Title: Zmym3, Zinc finger MYM-type containing 3 in Rattus norvegicus

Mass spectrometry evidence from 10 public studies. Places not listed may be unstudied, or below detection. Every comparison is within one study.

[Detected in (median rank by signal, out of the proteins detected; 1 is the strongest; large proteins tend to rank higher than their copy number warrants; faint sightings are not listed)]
frontal cortex	rank 2200 of 6700 (1 study)
medial prefrontal cortex	rank 2400 of 4500 (1 study)
neurointermediate lobe of pituitary	rank 3400 of 7400 (2 studies, 3000 to 3700)
nucleus accumbens	rank 2700 of 4600 (1 study)
thymus	rank 2600 of 3800 (1 study)
R28 cells	rank 2900 of 4200 (1 study)
INS-1E cells	rank 4700 of 10000 (1 study)
hippocampus	rank 4500 of 8500 (2 studies, 4200 to 4800)

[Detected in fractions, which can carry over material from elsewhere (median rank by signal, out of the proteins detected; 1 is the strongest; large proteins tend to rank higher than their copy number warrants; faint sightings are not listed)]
INS-1E cells, nucleus	rank 1500 of 9300 (1 study)

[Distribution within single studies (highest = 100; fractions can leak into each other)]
fractions of INS-1E cells: nucleus 100, whole 12, membranes 10, cytoplasm 7

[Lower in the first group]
rat alveolar macrophage NR8383 cells | iE-DAP (24 h) vs untreated | 1.7-fold (n=4)

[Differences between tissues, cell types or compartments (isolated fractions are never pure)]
Rattus norvegicus INS-1E cells | cytoplasm vs total lysate | 2.3-fold lower (n=3)
Rattus norvegicus INS-1E cells | nucleus vs total lysate | 7.2-fold higher (n=3)